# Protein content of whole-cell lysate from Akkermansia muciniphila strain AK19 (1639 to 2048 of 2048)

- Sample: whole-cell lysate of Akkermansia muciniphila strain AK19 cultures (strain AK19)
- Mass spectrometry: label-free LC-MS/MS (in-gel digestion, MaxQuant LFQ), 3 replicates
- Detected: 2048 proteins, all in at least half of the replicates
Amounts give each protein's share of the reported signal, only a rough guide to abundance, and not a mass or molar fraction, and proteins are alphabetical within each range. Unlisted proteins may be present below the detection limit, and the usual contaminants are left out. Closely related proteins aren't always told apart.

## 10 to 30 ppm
cysD (Sulfate adenylyltransferase subunit 2); hflX (GTPase HflX); proS (Proline--tRNA ligase); truA (tRNA pseudouridine synthase A); WP_012419089.1 (replication-associated recombination protein A); WP_012419331.1 (EF-hand domain-containing protein); WP_012419427.1 (GNAT family N-acetyltransferase); WP_012419497.1 (D-alanyl-D-alanine carboxypeptidase); WP_012419664.1 (DNA polymerase III subunit delta); WP_012419716.1 (N-acetylmuramoyl-L-alanine amidase); WP_012419871.1 (lipid A deacylase LpxR family protein); WP_012419910.1 (ribonucleoside triphosphate reductase); WP_012419952.1 (L,D-transpeptidase); WP_012420130.1 (ferrous iron transport protein A); WP_012420136.1 (heavy metal translocating P-type ATPase); WP_012420538.1 (protein translocase subunit SecDF); WP_012420727.1 (cytochrome d ubiquinol oxidase subunit II); WP_012420870.1 (cation-translocating P-type ATPase); WP_012420962.1 (GNAT family N-acetyltransferase).
WP_012421013.1 (hypothetical protein); WP_012421057.1 (cardiolipin synthase); WP_012421153.1 (cytochrome b/b6 domain-containing protein); WP_022196954.1 (thioredoxin domain-containing protein); WP_022196980.1 (hypothetical protein); WP_022197000.1 (FadR family transcriptional regulator); WP_022197102.1 (glycosyltransferase family 2 protein); WP_022197347.1 (transposase); WP_022197460.1 (thioredoxin family protein); WP_022197473.1 (GDSL-type esterase/lipase family protein); WP_022197662.1 (hypothetical protein); WP_022197754.1 (sulfate permease); WP_022197761.1 (CPBP family intramembrane metalloprotease); WP_022197894.1 (TolC family protein); WP_022197960.1 (thioesterase); WP_022198151.1 (protein phosphatase 2C domain-containing protein); WP_022198162.1 (tRNA uridine-5-carboxymethylaminomethyl(34) synthesis enzyme MnmG); WP_022198163.1 (bifunctional diaminohydroxyphosphoribosylaminopyrimidine deaminase/5-amino-6-(5-phosphoribosylamino)uracil reductase RibD); WP_022198214.1 (hypothetical protein).
WP_022198284.1 (hypothetical protein); WP_022198491.1 (ribosome small subunit-dependent GTPase A); WP_022198710.1 (O-antigen ligase family protein); WP_022198837.1 (GyrI-like domain-containing protein); WP_022395972.1 (endonuclease/exonuclease/phosphatase family protein); WP_022396351.1 (cation:proton antiporter); WP_022396404.1 (glycosyltransferase family 9 protein); WP_022396732.1 (substrate-binding domain-containing protein); WP_022396897.1 (UvrD-helicase domain-containing protein); WP_022397085.1 (RluA family pseudouridine synthase); WP_022397486.1 (DNA gyrase/topoisomerase IV subunit A); WP_022397628.1 (tetraacyldisaccharide 4-kinase); WP_022397643.1; WP_022397737.1 (ATP-binding cassette domain-containing protein); WP_022397813.1 (tRNA guanosine(34) transglycosylase Tgt); WP_022398104.1 (Gfo/Idh/MocA family oxidoreductase); WP_022398146.1 (FadR family transcriptional regulator); WP_031930139.1 (tRNA guanosine(34) transglycosylase Tgt); WP_031930337.1 (hemolysin family protein).
WP_031930731.1 (FAD-dependent oxidoreductase); WP_031930743.1 (hypothetical protein); WP_031931234.1 (aminotransferase class I/II-fold pyridoxal phosphate-dependent enzyme); WP_031931484.1 (DedA family protein); WP_031931491.1 (hypothetical protein); WP_042447652.1 (C4-type zinc ribbon domain-containing protein); WP_046434351.1 (ATP-binding protein); WP_046435386.1 (sulfate adenylyltransferase subunit CysN); WP_046435694.1 (cobyric acid synthase); WP_046435714.1 (6-phosphofructokinase); WP_046435964.1 (hypothetical protein); WP_046436046.1 (HipA N-terminal domain-containing protein); WP_052294488.1 (twin-arginine translocase subunit TatC); WP_084042792.1 (hemolysin family protein); WP_087393349.1 (GNAT family N-acetyltransferase); WP_094137889.1 (hypothetical protein); WP_094139144.1 (S24 family peptidase); WP_094140121.1 (cytochrome ubiquinol oxidase subunit I); WP_094140339.1 (chromosomal replication initiator protein DnaA).
WP_094140491.1 (DNA repair protein RecN); WP_094140795.1 (ion transporter); WP_102720999.1 (ATP-binding cassette domain-containing protein); WP_102721000.1 (ABC transporter permease); WP_102721076.1 (FAD-binding protein); WP_102721096.1 (hypothetical protein); WP_102721165.1 (hypothetical protein); WP_102721168.1 (ABC-F family ATP-binding cassette domain-containing protein); WP_102721235.1 (LTA synthase family protein); WP_102721274.1 (ATP-dependent helicase); WP_102721315.1 (U32 family peptidase); WP_102721403.1 (hypothetical protein); WP_102721418.1 (alpha-L-fucosidase); WP_102721467.1 (GNAT family N-acetyltransferase); WP_102721503.1 (hypothetical protein); WP_102721556.1 (LysR family transcriptional regulator); WP_102721560.1 (DUF1015 family protein); WP_102721694.1 (ATP-dependent RNA helicase HrpA); WP_102721727.1 (Gfo/Idh/MocA family oxidoreductase).
WP_102721729.1 (tetratricopeptide repeat protein); WP_102721891.1 (glycoside hydrolase family 75 protein); WP_102721950.1 (23S rRNA (adenine(2503)-C(2))-methyltransferase RlmN); WP_102722027.1 (chorismate-binding protein); WP_102722040.1 (mechanosensitive ion channel family protein); WP_102722080.1 (HlyD family efflux transporter periplasmic adaptor subunit); WP_102722097.1 (3-dehydroquinate synthase); WP_102722147.1 (NAD(+) synthase); WP_102722273.1 (RtcB family protein); WP_102722311.1 (serine/threonine protein kinase); WP_102722327.1 (thiamine phosphate synthase); WP_102722360.1 (hydroxyethylthiazole kinase); WP_102722485.1 (hypothetical protein); WP_102722504.1 (MG2 domain-containing protein); WP_102722633.1 (adenosylmethionine--8-amino-7-oxononanoate transaminase); WP_102722714.1 (SEL1-like repeat protein); WP_102722721.1 (LptF/LptG family permease); WP_102722740.1 (homoserine O-acetyltransferase); WP_102722766.1 (L-serine ammonia-lyase).
WP_102722792.1 (transglycosylase domain-containing protein); WP_102722811.1 (ATP-dependent helicase HrpB); WP_102722821.1 (DNA primase); WP_102722846.1 (hemolysin family protein); WP_102722856.1 (AsnC family transcriptional regulator); WP_102726523.1 (terpene cyclase/mutase family protein); WP_102731943.1 (U32 family peptidase); WP_102732156.1 (tRNA (cytidine(34)-2-O)-methyltransferase); WP_102732331.1 (glycoside hydrolase family 75 protein); WP_102733116.1 (LPS-assembly protein LptD); WP_102733329.1 (sel1 repeat family protein); WP_102733394.1 (hypothetical protein); WP_102733436.1 (hypothetical protein); WP_102733437.1 (HAMP domain-containing histidine kinase); WP_102733520.1 (PD-(D/E)XK nuclease family protein); WP_102733606.1 (methyltransferase domain-containing protein); WP_102733617.1 (AsnC family transcriptional regulator); WP_102733701.1 (dTDP-4-amino-4,6-dideoxygalactose transaminase); WP_102733932.1 (hypothetical protein).
WP_102733960.1 (alpha-galactosidase); WP_102734087.1 (hypothetical protein); WP_102734112.1 (DUF1848 domain-containing protein); WP_102734140.1 (hypothetical protein); WP_102734183.1 (hypothetical protein); WP_102734219.1 (hypothetical protein); WP_102734222.1 (ABC-F family ATP-binding cassette domain-containing protein); WP_102734307.1 (type IIA DNA topoisomerase subunit B); WP_102734334.1 (DUF2778 domain-containing protein); WP_102734374.1 (2-oxo acid dehydrogenase subunit E2); WP_102734415.1 (tRNA (adenosine(37)-N6)-threonylcarbamoyltransferase complex transferase subunit TsaD); WP_102734437.1 (uracil-DNA glycosylase); WP_102734451.1 (hypothetical protein); WP_102734473.1 (aminopeptidase); WP_102734484.1 (8-amino-7-oxononanoate synthase); WP_102734487.1 (carbamoyltransferase HypF); WP_102734562.1 (exodeoxyribonuclease VII large subunit); WP_102734576.1 (GTPase domain-containing protein); WP_102734583.1 (SUMF1/EgtB/PvdO family nonheme iron enzyme).
WP_102734589.1 (class I SAM-dependent rRNA methyltransferase); WP_102734618.1 (family 20 glycosylhydrolase); WP_102734629.1 (hypothetical protein); WP_102734636.1 (hypothetical protein); WP_102734640.1 (DNA-3-methyladenine glycosylase I); WP_102734713.1 (tetratricopeptide repeat protein); WP_102734737.1 (hypothetical protein); WP_102734744.1 (hypothetical protein); WP_102734756.1 (HipA domain-containing protein); WP_102734770.1 (FAD-dependent oxidoreductase); WP_102734773.1 (hypothetical protein); WP_102734806.1 (alpha/beta hydrolase); WP_102734820.1 (calcium-translocating P-type ATPase, PMCA-type); WP_102734832.1 (MFS transporter); WP_102734846.1 (ATP-binding cassette domain-containing protein); WP_102734896.1 (hypothetical protein); WP_102734913.1 (tRNA uridine-5-carboxymethylaminomethyl(34) synthesis GTPase MnmE); WP_102734925.1 (nucleotidyl transferase AbiEii/AbiGii toxin family protein); WP_102734933.1 (penicillin-binding protein 2).
WP_102734965.1 (riboflavin biosynthesis protein RibF); WP_102734968.1 (glycosyltransferase family 9 protein); WP_102734973.1 (glycosyltransferase family 10); WP_102734975.1 (SLC13 family permease); WP_102734976.1 (hypothetical protein); WP_102734978.1 (2-hydroxyacid dehydrogenase); WP_102734990.1 (U32 family peptidase); WP_102735013.1 (peptidase T); WP_102735461.1 (bifunctional heptose 7-phosphate kinase/heptose 1-phosphate adenyltransferase); WP_102735660.1 (MBL fold metallo-hydrolase); WP_102737497.1 (GNAT family N-acetyltransferase); WP_102739548.1 (ABC transporter permease); WP_102752994.1 (DEAD/DEAH box helicase); WP_102753008.1 (hypothetical protein); WP_128153389.1 (hypothetical protein); WP_128153403.1 (hypothetical protein); WP_128153428.1 (glycosyltransferase family 4 protein); WP_128153456.1 (ATP-dependent RNA helicase HrpA); WP_128153474.1 (beta-N-acetylhexosaminidase).
WP_128153748.1 (23S rRNA (adenine(2503)-C(2))-methyltransferase RlmN); WP_128153753.1 (haloacid dehalogenase-like hydrolase); WP_128153774.1 (hypothetical protein); WP_128153819.1 (carbon starvation protein A); WP_128153845.1 (alkaline phosphatase family protein); WP_128153863.1 (hypothetical protein); WP_128153875.1 (hypothetical protein); WP_128153882.1 (hypothetical protein); WP_128153927.1 (hypothetical protein); WP_128153945.1 (type I-C CRISPR-associated endonuclease Cas1c); WP_128153947.1 (capsular biosynthesis protein); WP_128153956.1 (TlpA family protein disulfide reductase); WP_128154947.1 (hypothetical protein); WP_128157591.1 (RHS repeat protein); WP_128191251.1 (PEP-CTERM sorting domain-containing protein); WP_145983779.1 (amino acid ABC transporter ATP-binding protein); WP_146018195.1 (hypothetical protein); WP_146018200.1 (hypothetical protein); WP_146018209.1 (tetratricopeptide repeat protein).
WP_157738220.1 (L,D-transpeptidase family protein); WP_161994022.1 (GT-D fold domain-containing glycosyltransferase); WP_161994043.1 (DUF5110 domain-containing protein); WP_161994056.1 (ribonuclease D); WP_161994062.1 (F0F1 ATP synthase subunit A); WP_161994131.1 (hydroxymethylbilane synthase); WP_161994132.1 (efflux RND transporter periplasmic adaptor subunit); WP_161994140.1 (hypothetical protein); WP_161994165.1 (sel1 repeat family protein); WP_161994168.1 (TIGR03790 family protein); WP_162000101.1 (rRNA maturation RNase YbeY); WP_162000104.1 (DNA primase); WP_162000116.1 (ABC transporter ATP-binding protein/permease); WP_180970951.1 (tryptophan synthase subunit alpha); WP_180970955.1 (OmpA family protein); WP_180970972.1 (transcription-repair coupling factor); WP_180971010.1 (ribonuclease D); WP_180971014.1 (dNTP triphosphohydrolase); WP_180971067.1 (ABC transporter ATP-binding protein/permease).
WP_180971079.1 (TonB-dependent receptor); WP_180971100.1 (uracil-DNA glycosylase); WP_180971120.1 (rhomboid family intramembrane serine protease); WP_180971139.1 (class A beta-lactamase); WP_180971795.1 (C39 family peptidase); WP_180971828.1 (2-succinyl-5-enolpyruvyl-6-hydroxy-3-cyclohexene-1-carboxylic-acid synthase); WP_232051390.1 (GIY-YIG nuclease family protein); WP_232051394.1 (ABC transporter substrate-binding protein); WP_232051406.1 (AAA family ATPase); WP_232051411.1 (alpha/beta fold hydrolase); WP_232051419.1 (DNA adenine methylase); WP_232051423.1 (terpene cyclase/mutase family protein); WP_232051468.1 (aminotransferase class I/II-fold pyridoxal phosphate-dependent enzyme); WP_232051474.1 (Gfo/Idh/MocA family oxidoreductase); WP_233420556.1 (hypothetical protein); WP_240454309.1 (aminotransferase class I/II-fold pyridoxal phosphate-dependent enzyme); WP_240454353.1 (3D domain-containing protein); WP_240454362.1 (RHS repeat-associated core domain-containing protein).

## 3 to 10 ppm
dinB (DNA polymerase IV); miaA (tRNA dimethylallyltransferase); tmk (Thymidylate kinase); WP_012419148.1 (O-antigen ligase family protein); WP_012419158.1 (RsmB/NOP family class I SAM-dependent RNA methyltransferase); WP_012419738.1 (excinuclease ABC subunit UvrA); WP_012419762.1 (cation diffusion facilitator family transporter); WP_012419765.1 (tRNA preQ1(34) S-adenosylmethionine ribosyltransferase-isomerase QueA); WP_012420453.1 (hypothetical protein); WP_012420851.1 (hypothetical protein); WP_022197436.1 (SUMF1/EgtB/PvdO family nonheme iron enzyme); WP_022197487.1 (hypothetical protein); WP_022197665.1 (hypothetical protein); WP_022197674.1 (hypothetical protein); WP_022197797.1 (NYN domain-containing protein); WP_022198291.1 (SDR family oxidoreductase); WP_022198470.1 (DUF805 domain-containing protein); WP_022198596.1 (LysR family transcriptional regulator); WP_022198598.1 (5-methyltetrahydropteroyltriglutamate--homocysteine S-methyltransferase); WP_022198692.1 (metallophosphoesterase); WP_022395992.1 (tetratricopeptide repeat protein); WP_022396392.1 (3-deoxy-7-phosphoheptulonate synthase); WP_022396570.1 (hemolysin family protein).
WP_022396970.1 (ABC transporter permease); WP_022397044.1 (primosomal protein N); WP_022397342.1 (radical SAM family heme chaperone HemW); WP_022397480.1 (AI-2E family transporter); WP_022397492.1 (BatA and WFA domain-containing protein); WP_022397789.1 (50S ribosomal protein L4); WP_022398223.1 (leucyl/phenylalanyl-tRNA--protein transferase); WP_035196310.1 (hypothetical protein); WP_046435313.1 (transglycosylase domain-containing protein); WP_046435564.1 (ApaG domain); WP_046436769.1 (uracil-DNA glycosylase); WP_046437110.1 (SpoIIE family protein phosphatase); WP_046437137.1 (homoserine O-acetyltransferase); WP_065528919.1 (alpha/beta hydrolase); WP_065529993.1 (tRNA glutamyl-Q(34) synthetase GluQRS); WP_094139221.1 (tetraacyldisaccharide 4-kinase); WP_094139429.1 (transcription-repair coupling factor); WP_094139710.1 (glycosyltransferase); WP_094139916.1 (lactate utilization protein); WP_102721064.1 (hypothetical protein); WP_102721125.1 (4Fe-4S binding protein); WP_102721191.1 (hypothetical protein); WP_102721223.1 (pilus assembly protein PilM).
WP_102721383.1 (sodium:alanine symporter family protein); WP_102721501.1 (SEL1-like repeat protein); WP_102721601.1 (glycosyltransferase); WP_102721725.1 (alpha amylase C-terminal domain-containing protein); WP_102721741.1 (hypothetical protein); WP_102721742.1 (HAMP domain-containing histidine kinase); WP_102721809.1 (cobyric acid synthase); WP_102721865.1 (ATP-binding protein); WP_102721874.1 (ABC transporter permease); WP_102721943.1 (glutamate-1-semialdehyde 2,1-aminomutase); WP_102722015.1 (ABC transporter permease subunit); WP_102722035.1 (NADP-dependent isocitrate dehydrogenase); WP_102722230.1 (N-acetylmuramoyl-L-alanine amidase); WP_102722305.1 (hypothetical protein); WP_102722587.1 (hypothetical protein); WP_102728820.1 (shikimate dehydrogenase); WP_102732015.1 (terpene cyclase/mutase family protein); WP_102732405.1 (hypothetical protein); WP_102733069.1 (Gfo/Idh/MocA family oxidoreductase); WP_102733419.1 (5-formyltetrahydrofolate cyclo-ligase); WP_102733539.1 (endonuclease/exonuclease/phosphatase family protein); WP_102733672.1 (chloride channel protein); WP_102733678.1 (recombination protein O N-terminal domain-containing protein).
WP_102733798.1 (FAD-binding oxidoreductase); WP_102733920.1 (serine hydrolase); WP_102733931.1 (BatA and WFA domain-containing protein); WP_102733935.1 (peptide ABC transporter substrate-binding protein); WP_102734017.1 (hypothetical protein); WP_102734070.1 (glycosyltransferase); WP_102734071.1 (glycosyltransferase); WP_102734076.1 (glycosyltransferase); WP_102734082.1 (acyltransferase); WP_102734086.1 (radical SAM family heme chaperone HemW); WP_102734124.1 (cysteine synthase A); WP_102734189.1 (RNA polymerase factor sigma-54); WP_102734344.1 (SAM-dependent methyltransferase); WP_102734416.1 (MFS transporter); WP_102734421.1 (RecQ family ATP-dependent DNA helicase); WP_102734423.1 (glycosyltransferase family 4 protein); WP_102734489.1 (hydrogenase expression/formation protein HypE); WP_102734501.1 (LPS-assembly protein LptD); WP_102734557.1 (ATP-dependent DNA helicase); WP_102734577.1 (McrC family protein); WP_102734597.1 (ABC transporter permease subunit); WP_102734601.1 (hypothetical protein); WP_102734604.1 (chorismate-binding protein).
WP_102734612.1 (mechanosensitive ion channel); WP_102734641.1 (DUF4105 domain-containing protein); WP_102734659.1 (hypothetical protein); WP_102734761.1 (hypothetical protein); WP_102734766.1 (efflux RND transporter permease subunit); WP_102734793.1 (RDD family protein); WP_102734804.1 (alpha/beta hydrolase); WP_102734922.1 (relaxase/mobilization nuclease domain-containing protein); WP_102734948.1 (ATP-dependent helicase); WP_102734950.1 (hypothetical protein); WP_102734954.1 (C39 family peptidase); WP_102734969.1 (glycosyltransferase); WP_102734998.1 (L-serine ammonia-lyase); WP_128153556.1 (hypothetical protein); WP_128153679.1 (hypothetical protein); WP_128153825.1 (hypothetical protein); WP_128153910.1 (autotransporter domain-containing protein); WP_128153938.1 (hypothetical protein); WP_128153953.1 (hypothetical protein); WP_128157511.1 (O-antigen ligase family protein); WP_128253007.1 (RHS repeat-associated core domain-containing protein); WP_143245888.1 (hypothetical protein); WP_146018169.1 (hypothetical protein).
WP_161994020.1 (glycosyltransferase family 4 protein); WP_161994021.1 (glycosyltransferase); WP_161994025.1 (CRISPR-associated helicase Cas3); WP_161994036.1 (PA14 domain-containing protein); WP_161994041.1 (cytochrome c); WP_161994087.1 (1,4-dihydroxy-2-naphthoate octaprenyltransferase); WP_161994139.1 (ABC transporter ATP-binding protein/permease); WP_161994230.1 (A/G-specific adenine glycosylase); WP_161994264.1 (ATP-dependent DNA helicase RecG); WP_180970988.1 (PA14 domain-containing protein); WP_180970992.1 (ATP-dependent DNA helicase RecG); WP_180970997.1 (OPT/YSL family transporter); WP_180971011.1 (insulinase family protein); WP_180971045.1 (NPCBM/NEW2 domain-containing protein); WP_180971140.1 (S1C family serine protease); WP_180971141.1 (PDZ domain-containing protein); WP_186266139.1 (putative Na+/H+ antiporter); WP_205575914.1 (hypothetical protein); WP_205575932.1 (autotransporter domain-containing protein); WP_232051463.1 (family 43 glycosylhydrolase); WP_237973577.1 (sulfatase-like hydrolase/transferase); WP_240454356.1 (murein L,D-transpeptidase).

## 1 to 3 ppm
WP_012419164.1 (ABC transporter permease); WP_022396512.1 (hypothetical protein); WP_102721549.1 (glycoside hydrolase family 43 protein); WP_102722306.1 (hypothetical protein); WP_102722857.1 (beta-galactosidase); WP_102722894.1 (hypothetical protein); WP_102733825.1 (cation:proton antiporter); WP_102734540.1 (ATP-dependent helicase HrpB); WP_102734662.1 (chloride channel protein); WP_102734785.1 (sodium:solute symporter).
WP_102734849.1 (hypothetical protein); WP_128153405.1 (Eco57I restriction-modification methylase domain-containing protein); WP_128153555.1 (hypothetical protein); WP_180971773.1 (hydroxymethylbilane synthase); WP_205597313.1 (DNA polymerase III subunit gamma/tau); WP_233420568.1 (glycosyltransferase).

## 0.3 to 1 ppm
WP_102721092.1 (MG2 domain-containing protein); WP_102721460.1 (phage portal protein); WP_102721588.1 (IMP dehydrogenase); WP_102721686.1 (pyruvate:ferredoxin (flavodoxin) oxidoreductase); WP_102731472.1 (RHS repeat protein); WP_128153425.1 (hypothetical protein); WP_205575886.1 (hypothetical protein); WP_205575926.1 (RHS repeat protein).

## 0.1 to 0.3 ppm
WP_102721374.1 (beta-N-acetylglucosaminidase domain-containing protein); WP_180976234.1 (RHS repeat-associated core domain-containing protein).

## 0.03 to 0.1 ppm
WP_102721390.1 (RHS repeat protein).